**Arabidopsis thaliana RPS15AD – Small ribosomal subunit protein uS8x**

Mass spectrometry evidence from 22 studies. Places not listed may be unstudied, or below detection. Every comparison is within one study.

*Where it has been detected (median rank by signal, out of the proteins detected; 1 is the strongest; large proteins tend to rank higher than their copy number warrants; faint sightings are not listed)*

  root — #230 of 6600 (5 studies, 61 to 1700)
  embryo — #150 of 1900 (1 study)
  cultured cells — #350 of 5100 (2 studies, 130 to 580)
  shoot — #480 of 4400 (3 studies, 130 to 790)
  rosette — #750 of 4600 (2 studies, 610 to 900)
  whole plant — #1200 of 7700 (2 studies, 1100 to 1300)
  seed — #1300 of 7800 (1 study)
  seedling — #1900 of 5000 (7 studies, 780 to 2900)
  mature pollen — #1800 of 3700 (1 study)

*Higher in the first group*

  whole seedlings of Arabidopsis thaliana Col-0 grown 3 days in the dark | 24 h white light vs 0 h (etiolated) | 1.6-fold (n=3)
  whole seedlings of Arabidopsis thaliana Col-0 grown 3 days in the dark | 48 h white light vs 0 h (etiolated) | 1.9-fold (n=3)
  whole seedlings of Arabidopsis thaliana Col-0 grown 3 days in the dark | 72 h white light vs 0 h (etiolated) | 2.5-fold (n=3)

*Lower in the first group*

  Arabidopsis thaliana Col-0 plants | nitrogen starvation vs control with nitrogen | 1.9-fold (n=4)
  Arabidopsis thaliana plants | nitrogen starvation vs control with nitrogen, in atg5 knockout | 1.9-fold (n=4)
  Arabidopsis thaliana plants | nitrogen starvation vs control with nitrogen, in atg7 knockout | 2.6-fold (n=4)
  Arabidopsis thaliana plants | nitrogen starvation vs control with nitrogen, in atg8 nine-gene mutant | 2.4-fold (n=4)

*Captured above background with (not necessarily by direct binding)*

  anti-GFP pull-downs from 5-day-old Arabidopsis thaliana seedlings | TML-GFP pull-down vs Col-0 control pull-down | quantified only in TML-GFP bait (n=3)
  anti-GFP pull-downs from 5-day-old Arabidopsis thaliana seedlings | TML-AP-2μ-linker-GFP pull-down vs Col-0 control pull-down | quantified only in TML-AP2u-linker-GFP bait (n=3)